Genome assembly chromosome: II (CAMPLR22A2D_LOCUS2926) in Triticum aestivum [W5AP46]

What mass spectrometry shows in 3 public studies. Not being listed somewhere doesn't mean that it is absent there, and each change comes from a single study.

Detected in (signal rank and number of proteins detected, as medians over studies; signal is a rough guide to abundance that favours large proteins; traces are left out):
• leaf	no. 320 of 2100 (2 studies, 95 to 550)
• wheat flour	no. 320 of 1900 (1 study)
• sourdough bread (microbial community with Triticum aestivum)	no. 490 of 1800 (1 study)
• yeast bread (Triticum aestivum with Saccharomyces cerevisiae)	no. 440 of 1400 (1 study)
• sourdough (microbial community with Triticum aestivum)	no. 700 of 2500 (1 study)